== Proteome of human tumour-associated macrophages from hepatocellular carcinoma tissue [1-247 of 6693] ==

Tumour-associated macrophages are immune cells that infiltrate tumours and often take on a state that supports tumour growth and dampens immunity. Here they were isolated directly from hepatocellular carcinoma tissue of patients. Whole-cell lysates were measured by label-free data-independent acquisition mass spectrometry.

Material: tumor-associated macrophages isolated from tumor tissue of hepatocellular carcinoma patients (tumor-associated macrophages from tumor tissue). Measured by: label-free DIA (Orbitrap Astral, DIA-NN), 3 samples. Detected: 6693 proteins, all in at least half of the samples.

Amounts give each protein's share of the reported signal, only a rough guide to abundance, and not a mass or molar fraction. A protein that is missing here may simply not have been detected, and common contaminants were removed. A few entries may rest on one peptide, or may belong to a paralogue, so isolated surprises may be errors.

rank	symbol	accession	name	abundance (%)	seen in
1	CAP1	Q01518	Adenylyl cyclase-associated protein 1	3.4	3/3
2	ACTB	P60709	Actin, cytoplasmic 1	2.2	3/3
3	H2BC14	Q99879	Histone H2B type 1-M	2	3/3
4	VIM	P08670	Vimentin	1.1	3/3
5	HSPE1	P61604	10 kDa heat shock protein, mitochondrial	0.9	3/3
6	HSPD1	P10809	60 kDa heat shock protein, mitochondrial	0.86	3/3
7	HSPE1-MOB4	S4R3N1	10 kDa heat shock protein, mitochondrial	0.77	3/3
8	ATP5F1B	P06576	ATP synthase F(1) complex subunit beta, mitochondrial	0.75	3/3
9	NPM1	P06748	Nucleophosmin	0.74	3/3
10	MDH2	P40926	Malate dehydrogenase, mitochondrial	0.74	3/3
11	CALR	P27797	Calreticulin	0.71	3/3
12	H2AC21	Q8IUE6	Histone H2A type 2-B	0.65	3/3
13	PTMA	P06454	Prothymosin alpha	0.61	3/3
14	PPIF	P30405	Peptidyl-prolyl cis-trans isomerase F, mitochondrial	0.57	3/3
15	S100A11	P31949	Protein S100-A11	0.52	3/3
16	HNRNPA2B1	P22626	Heterogeneous nuclear ribonucleoproteins A2/B1	0.51	3/3
17	HSPA5	P11021	Endoplasmic reticulum chaperone BiP	0.5	3/3
18	H2AC11	P0C0S8	Histone H2A type 1	0.49	3/3
19	HMGA1	P17096	High mobility group protein HMG-I/HMG-Y	0.49	3/3
20	PDIA3	A0A8I5KW33	Protein disulfide-isomerase	0.48	3/3
21	LGALS1	P09382	Galectin-1	0.44	3/3
22	PRDX3	P30048	Thioredoxin-dependent peroxide reductase, mitochondrial	0.42	3/3
23	RPS27A	P62979	Ubiquitin-ribosomal protein eS31 fusion protein	0.39	3/3
24	P4HB	P07237	Protein disulfide-isomerase	0.38	3/3
25	ATP6V1E1	P36543	V-type proton ATPase subunit E 1	0.38	3/3
26	LMNA	P02545	Prelamin-A/C	0.37	3/3
27	PSAP	P07602	Prosaposin	0.36	3/3
28	ACTBL2	Q562R1	Beta-actin-like protein 2	0.34	3/3
29	HNRNPC	G3V4C1	Heterogeneous nuclear ribonucleoprotein C	0.33	3/3
30	HSPA9	P38646	Stress-70 protein, mitochondrial	0.33	3/3
31	GSN	P06396	Gelsolin	0.32	3/3
32	PPIA	P62937	Peptidyl-prolyl cis-trans isomerase A	0.32	3/3
33	ANXA2	P07355	Annexin A2	0.32	3/3
34	HSP90B1	A0A7P0TAT8	Heat shock protein 90 beta family member 1	0.31	3/3
35	FABP4	P15090	Fatty acid-binding protein, adipocyte	0.3	3/3
36	EEF1A1	P68104	Elongation factor 1-alpha 1	0.3	3/3
37	CFL2	Q9Y281	Cofilin-2	0.3	3/3
38	CFL1	P23528	Cofilin-1	0.3	3/3
39	NPC2	P61916	NPC intracellular cholesterol transporter 2	0.29	3/3
40	CALM1	P0DP23	Calmodulin-1	0.29	3/3
41	HNRNPM	P52272	Heterogeneous nuclear ribonucleoprotein M	0.28	3/3
42	ATP5F1A	P25705	ATP synthase F(1) complex subunit alpha, mitochondrial	0.28	3/3
43	HNRNPA1	P09651	Heterogeneous nuclear ribonucleoprotein A1	0.28	3/3
44	ACTG1	A0A804GS07	Actin gamma 1	0.28	3/3
45	GAPDH	P04406	Glyceraldehyde-3-phosphate dehydrogenase	0.27	3/3
46	ANXA5	P08758	Annexin A5	0.27	3/3
47	ALDOA	P04075	Fructose-bisphosphate aldolase A	0.27	3/3
48	PDIA6	Q15084	Protein disulfide-isomerase A6	0.27	3/3
49	COX5B	P10606	Cytochrome c oxidase subunit 5B, mitochondrial	0.26	3/3
50	CTSB	A0A7I2V440	Cathepsin B	0.26	3/3
51	HNRNPK	A0A994J4E9	Heterogeneous nuclear ribonucleoprotein K	0.26	3/3
52	HSP90AB1	P08238	Heat shock protein HSP 90-beta	0.25	3/3
53	S100A10	P60903	Protein S100-A10	0.25	3/3
54	H2BC17	P23527	Histone H2B type 1-O	0.24	3/3
55	PPIB	P23284	Peptidyl-prolyl cis-trans isomerase B	0.23	3/3
56	EZR	P15311	Ezrin	0.23	3/3
57	AHNAK	Q09666	Neuroblast differentiation-associated protein AHNAK	0.23	3/3
58	ANXA1	P04083	Annexin A1	0.23	3/3
59	HSP90AA1	P07900	Heat shock protein HSP 90-alpha	0.23	3/3
60	POTEF	A5A3E0	POTE ankyrin domain family member F	0.22	3/3
61	ENO1	P06733	Alpha-enolase	0.21	3/3
62	PKM	A0A804F6T5	Pyruvate kinase	0.21	3/3
63	TMSB4X	P62328	Thymosin beta-4	0.21	3/3
64	LCP1	P13796	Plastin-2	0.21	3/3
65	ATP5PF	P18859	ATP synthase peripheral stalk subunit F6, mitochondrial	0.21	3/3
66	HSPA8	E9PK54	Heat shock protein family A (Hsp70) member 8	0.2	3/3
67	H2AC7	P20671	Histone H2A type 1-D	0.2	3/3
68	SET	A0A0C4DFV9	SET nuclear proto-oncogene	0.2	3/3
69	SFN	P31947	14-3-3 protein sigma	0.2	3/3
70	TPP1	O14773	Tripeptidyl-peptidase 1	0.2	3/3
71	CFAP74	A0A804HLA9	Cilia and flagella associated protein 74	0.18	3/3
72	B2M	P61769	Beta-2-microglobulin	0.18	3/3
73	TPM3	A0A087WWU8	Tropomyosin 3	0.18	3/3
74	NCL	P19338	Nucleolin	0.18	3/3
75	NIN	Q8N4C6	Ninein	0.18	3/3
76	HNRNPA3	P51991	Heterogeneous nuclear ribonucleoprotein A3	0.17	3/3
77	SYT7	F5GX00	Synaptotagmin 7	0.17	2/3
78	PTBP1	P26599	Polypyrimidine tract-binding protein 1	0.17	3/3
79	KRT7	P08729	Keratin, type II cytoskeletal 7	0.17	3/3
80	AK2	P54819	Adenylate kinase 2, mitochondrial	0.17	3/3
81	HYOU1	A0A494C039	Hypoxia up-regulated protein 1	0.17	3/3
82	ATP5F1D	P30049	ATP synthase F(1) complex subunit delta, mitochondrial	0.17	3/3
83	YWHAZ	P63104	14-3-3 protein zeta/delta	0.17	3/3
84	PRKCSH	K7ELL7	Glucosidase 2 subunit beta	0.17	3/3
85	PFN1	I3L3D5	Profilin	0.17	3/3
86	SCP2	P22307	Sterol carrier protein 2	0.17	3/3
87	POTEKP	Q9BYX7	Putative beta-actin-like protein 3	0.17	3/3
88	CKM	P06732	Creatine kinase M-type	0.17	3/3
89	FTL	P02792	Ferritin light chain	0.16	3/3
90	CCT4	P50991	T-complex protein 1 subunit delta	0.16	3/3
91	S100A4	P26447	Protein S100-A4	0.16	3/3
92	TTN	Q8WZ42	Titin	0.16	3/3
93	CALU	O43852	Calumenin	0.16	3/3
94	GLO1	Q04760	Lactoylglutathione lyase	0.16	3/3
95	BLTP3A	Q6BDS2	Bridge-like lipid transfer protein family member 3A	0.16	3/3
96	DECR1	Q16698	2,4-dienoyl-CoA reductase [(3E)-enoyl-CoA-producing], mitochondrial	0.16	3/3
97	COX5A	P20674	Cytochrome c oxidase subunit 5A, mitochondrial	0.16	3/3
98	HNRNPD	D6RF44	Heterogeneous nuclear ribonucleoprotein D	0.16	3/3
99	FABP5	Q01469	Fatty acid-binding protein 5	0.15	3/3
100	HNRNPU	Q00839	Heterogeneous nuclear ribonucleoprotein U	0.15	3/3
101	SLC25A6	P12236	ADP/ATP translocase 3	0.15	3/3
102	SRSF3	P84103	Serine/arginine-rich splicing factor 3	0.15	3/3
103	COX6B1	P14854	Cytochrome c oxidase subunit 6B1	0.15	3/3
104	GBP1	P32455	Guanylate-binding protein 1	0.15	3/3
105	SLC25A5	P05141	ADP/ATP translocase 2	0.14	3/3
106	DLD	P09622	Dihydrolipoyl dehydrogenase, mitochondrial	0.14	3/3
107	PGK1	P00558	Phosphoglycerate kinase 1	0.14	3/3
108	VDAC1	P21796	Non-selective voltage-gated ion channel VDAC1	0.14	3/3
109	HNRNPA1L2	Q32P51	Heterogeneous nuclear ribonucleoprotein A1-like 2	0.14	3/3
110	LMNB2	Q03252	Lamin-B2	0.14	3/3
111	TKT	P29401	Transketolase	0.14	3/3
112	LMNB1	P20700	Lamin-B1	0.14	3/3
113	TXNDC12	O95881	Thioredoxin domain-containing protein 12	0.14	3/3
114	HNRNPH2	P55795	Heterogeneous nuclear ribonucleoprotein H2	0.14	3/3
115	ETFA	P13804	Electron transfer flavoprotein subunit alpha, mitochondrial	0.14	3/3
116	ERP29	P30040	Endoplasmic reticulum resident protein 29	0.13	3/3
117	A2M	P01023	Alpha-2-macroglobulin	0.13	3/3
118	FMO6P	O60774	Putative dimethylaniline monooxygenase [N-oxide-forming] 6	0.13	3/3
119	RPS14	P62263	Small ribosomal subunit protein uS11	0.13	3/3
120	TMSB10	P63313	Thymosin beta-10	0.13	3/3
121	IFI30	P13284	Gamma-interferon-inducible lysosomal thiol reductase	0.13	3/3
122	SOD2	P04179	Superoxide dismutase [Mn], mitochondrial	0.13	3/3
123	CYCS	P99999	Cytochrome c	0.13	3/3
124	RBMXL1	Q96E39	RNA binding motif protein, X-linked-like-1	0.13	3/3
125	GSTO1	P78417	Glutathione S-transferase omega-1	0.12	3/3
126	UQCRFS1	P47985	Cytochrome b-c1 complex subunit Rieske, mitochondrial	0.12	3/3
127	CTSD	P07339	Cathepsin D	0.12	3/3
128	HSD17B12	Q53GQ0	Very-long-chain 3-oxoacyl-CoA reductase	0.12	3/3
129	H3C1	P68431	Histone H3.1	0.12	3/3
130	H2BC1	Q96A08	Histone H2B type 1-A	0.12	3/3
131	SFPQ	A0A8Q3WMA7	Splicing factor proline and glutamine rich	0.12	3/3
132	ERH	P84090	Enhancer of rudimentary homolog	0.12	3/3
133	ANXA11	P50995	Annexin A11	0.12	3/3
134	PLD3	Q8IV08	5'-3' exonuclease PLD3	0.12	3/3
135	ATP5PO	P48047	ATP synthase peripheral stalk subunit OSCP, mitochondrial	0.12	3/3
136	ANXA6	P08133	Annexin A6	0.12	3/3
137	S100A6	P06703	Protein S100-A6	0.12	3/3
138	C1QBP	Q07021	Complement component 1 Q subcomponent-binding protein, mitochondrial	0.12	3/3
139	HADHB	P55084	Trifunctional enzyme subunit beta, mitochondrial	0.12	3/3
140	NME1	P15531	Nucleoside diphosphate kinase A	0.11	3/3
141	TALDO1	P37837	Transaldolase	0.11	3/3
142	HADHA	P40939	Trifunctional enzyme subunit alpha, mitochondrial	0.11	3/3
143	ACTN4	F5GXS2	Actinin alpha 4	0.11	3/3
144	CTSZ	Q9UBR2	Cathepsin Z	0.11	3/3
145	NONO	Q15233	Non-POU domain-containing octamer-binding protein	0.11	3/3
146	SQOR	Q9Y6N5	Sulfide:quinone oxidoreductase, mitochondrial	0.11	3/3
147	TAF15	Q92804	TATA-binding protein-associated factor 2N	0.11	3/3
148	RBMX	H3BR27	RNA binding motif protein X-linked	0.11	3/3
149	DDX5	P17844	Probable ATP-dependent RNA helicase DDX5	0.11	3/3
150	PKLR	P30613	Pyruvate kinase PKLR	0.11	3/3
151	H2AX	P16104	Histone H2AX	0.1	3/3
152	GPX1	P07203	Glutathione peroxidase 1	0.1	3/3
153	FKBP2	P26885	Peptidyl-prolyl cis-trans isomerase FKBP2	0.1	3/3
154	TRIM28	Q13263	Transcription intermediary factor 1-beta	0.1	3/3
155	MFAP1	P55081	Microfibrillar-associated protein 1	0.1	3/3
156	PGM2	Q96G03	Phosphopentomutase	0.1	3/3
157	H1-3	P16402	Histone H1.3	0.1	3/3
158	CLIC1	O00299	Chloride intracellular channel protein 1	0.1	3/3
159	CS	O75390	Citrate synthase, mitochondrial	0.1	3/3
160	KHDRBS1	Q07666	KH domain-containing, RNA-binding, signal transduction-associated protein 1	0.1	3/3
161	TIMP1	Q5H9B4	Metalloproteinase inhibitor 1	0.1	3/3
162	TXN	P10599	Thioredoxin	0.099	3/3
163	HPX	P02790	Hemopexin	0.099	3/3
164	HNRNPDL	O14979	Heterogeneous nuclear ribonucleoprotein D-like	0.098	3/3
165	CES1	P23141	Liver carboxylesterase 1	0.098	3/3
166	ERP44	Q9BS26	Endoplasmic reticulum resident protein 44	0.098	3/3
167	HNRNPF	P52597	Heterogeneous nuclear ribonucleoprotein F	0.097	3/3
168	HBA1	P69905	Hemoglobin subunit alpha	0.097	3/3
169	TPI1	P60174	Triosephosphate isomerase	0.097	3/3
170	PLS3	P13797	Plastin-3	0.096	3/3
171	HSP90B2P	Q58FF3	Putative endoplasmin-like protein	0.095	3/3
172	APOC4-APOC2	K7ER74	Apolipoprotein C-II	0.094	3/3
173	MAN1A2	O60476	Mannosyl-oligosaccharide 1,2-alpha-mannosidase IB	0.094	3/3
174	INA	Q16352	Alpha-internexin	0.093	3/3
175	IGHMBP2	P38935	DNA-binding protein SMUBP-2	0.093	3/3
176	SUB1	P53999	Activated RNA polymerase II transcriptional coactivator p15	0.093	3/3
177	HEXB	P07686	Beta-hexosaminidase subunit beta	0.092	3/3
178	RPLP2	P05387	Large ribosomal subunit protein P2	0.092	3/3
179	HSPB1	P04792	Heat shock protein beta-1	0.091	3/3
180	ANPEP	P15144	Aminopeptidase N	0.091	3/3
181	UQCRB	P14927	Cytochrome b-c1 complex subunit 7	0.091	3/3
182	ENO2	P09104	Gamma-enolase	0.091	3/3
183	RRBP1	Q9P2E9	Ribosome-binding protein 1	0.091	3/3
184	GNS	P15586	N-acetylglucosamine-6-sulfatase	0.091	3/3
185	YWHAB	P31946	14-3-3 protein beta/alpha	0.09	3/3
186	SOD1	P00441	Superoxide dismutase [Cu-Zn]	0.089	3/3
187	CAPZB	P47756	F-actin-capping protein subunit beta	0.089	3/3
188	ILF3	Q12906	Interleukin enhancer-binding factor 3	0.088	3/3
189	RPLP1	P05386	Large ribosomal subunit protein P1	0.088	3/3
190	EEF1B2	P24534	Elongation factor 1-beta	0.087	3/3
191	SUCLG1	P53597	Succinate--CoA ligase [ADP/GDP-forming] subunit alpha, mitochondrial	0.087	3/3
192	SNU13	P55769	NHP2-like protein 1	0.087	3/3
193	YWHAG	P61981	14-3-3 protein gamma	0.087	3/3
194	SRSF1	Q07955	Serine/arginine-rich splicing factor 1	0.086	3/3
195	PRDX1	Q06830	Peroxiredoxin-1	0.086	3/3
196	ETFB	P38117	Electron transfer flavoprotein subunit beta	0.085	3/3
197	MYL6	G8JLA2	Myosin light chain 6	0.084	3/3
198	NUP107	P57740	Nuclear pore complex protein Nup107	0.084	3/3
199	KHSRP	Q92945	Far upstream element-binding protein 2	0.084	3/3
200	ACADM	P11310	Medium-chain specific acyl-CoA dehydrogenase, mitochondrial	0.084	3/3
201	ATP5PD	O75947	ATP synthase peripheral stalk subunit d, mitochondrial	0.083	3/3
202	HNRNPH3	P31942	Heterogeneous nuclear ribonucleoprotein H3	0.083	3/3
203	PTBP3	O95758	Polypyrimidine tract-binding protein 3	0.083	3/3
204	SSB	P05455	Lupus La protein	0.082	3/3
205	CCL5	P13501	C-C motif chemokine 5	0.082	3/3
206	SSBP1	Q04837	Single-stranded DNA-binding protein, mitochondrial	0.082	3/3
207	ATP5F1C	P36542	ATP synthase F(1) complex subunit gamma, mitochondrial	0.082	3/3
208	SNRPB	P14678	Small nuclear ribonucleoprotein-associated proteins B and B'	0.082	3/3
209	SRSF2	Q01130	Serine/arginine-rich splicing factor 2	0.082	3/3
210	PRDX4	Q13162	Peroxiredoxin-4	0.081	3/3
211	NDUFV2	P19404	NADH dehydrogenase [ubiquinone] flavoprotein 2, mitochondrial	0.081	3/3
212	H4C1	P62805	Histone H4	0.081	3/3
213	CARD10	Q9BWT7	Caspase recruitment domain-containing protein 10	0.078	3/3
214	PHB1	P35232	Prohibitin 1	0.078	3/3
215	STIP1	P31948	Stress-induced-phosphoprotein 1	0.077	3/3
216	ACAT1	A0A5F9ZHJ0	Acetyl-CoA acetyltransferase, mitochondrial	0.077	3/3
217	SH3BGRL3	Q9H299	SH3 domain-binding glutamic acid-rich-like protein 3	0.076	3/3
218	THOC5	Q13769	THO complex subunit 5	0.076	3/3
219	MDH1	P40925	Malate dehydrogenase, cytoplasmic	0.076	3/3
220	APOC3	P02656	Apolipoprotein C-III	0.076	3/3
221	IDH2	P48735	Isocitrate dehydrogenase [NADP], mitochondrial	0.076	3/3
222	LASP1	Q14847	LIM and SH3 domain protein 1	0.075	3/3
223	ATP6V1B2	P21281	V-type proton ATPase subunit B, brain isoform	0.075	3/3
224	DLST	P36957	Dihydrolipoyllysine-residue succinyltransferase component of 2-oxoglutarate dehydrogenase complex, mitochondrial	0.075	3/3
225	SERPINH1	P50454	Serpin H1	0.075	3/3
226	GANAB	Q14697	Neutral alpha-glucosidase AB	0.074	3/3
227	RPS7	P62081	Small ribosomal subunit protein eS7	0.074	3/3
228	SF3B2	Q13435	Splicing factor 3B subunit 2	0.073	3/3
229	RCN1	Q15293	Reticulocalbin-1	0.073	3/3
230	FUS	P35637	RNA-binding protein FUS	0.072	3/3
231	ECHS1	P30084	Enoyl-CoA hydratase, mitochondrial	0.072	3/3
232	GLUD2	P49448	Glutamate dehydrogenase 2, mitochondrial	0.072	3/3
233	TUBA1B	F8VVB9	Tubulin alpha 1b	0.071	3/3
234	FH	P07954	Fumarate hydratase, mitochondrial	0.071	3/3
235	ARCN1	P48444	Coatomer subunit delta	0.07	3/3
236	NUP98	A0A8V8TR21	Nuclear pore complex protein Nup98-Nup96	0.07	3/3
237	MSN	P26038	Moesin	0.07	3/3
238	SYNCRIP	A0AA34QW03	Synaptotagmin binding cytoplasmic RNA interacting protein	0.07	3/3
239	HADH	Q16836	Hydroxyacyl-coenzyme A dehydrogenase, mitochondrial	0.07	3/3
240	SRSF7	Q16629	Serine/arginine-rich splicing factor 7	0.07	3/3
241	ATP5MG	O75964	ATP synthase F(0) complex subunit g, mitochondrial	0.069	3/3
242	PRDX5	P30044	Peroxiredoxin-5, mitochondrial	0.069	3/3
243	VTN	P04004	Vitronectin	0.069	3/3
244	TUFM	P49411	Elongation factor Tu, mitochondrial	0.069	3/3
245	MYDGF	Q969H8	Myeloid-derived growth factor	0.068	3/3
246	LDHA	P00338	L-lactate dehydrogenase A chain	0.067	3/3
247	RBBP4	Q09028	Histone-binding protein RBBP4	0.067	3/3

Lysosomal and endolysosomal proteins such as prosaposin, the cholesterol transporter NPC2 and a V-type ATPase subunit rank high, alongside galectin-1, S100-A11 and vimentin, consistent with macrophage identity. The fatty acid-binding protein FABP4 is also prominent, fitting the lipid-handling role described for tumour-associated macrophages. Because the cells were purified from solid tumour tissue, some proteins from co-isolated cells or blood may remain.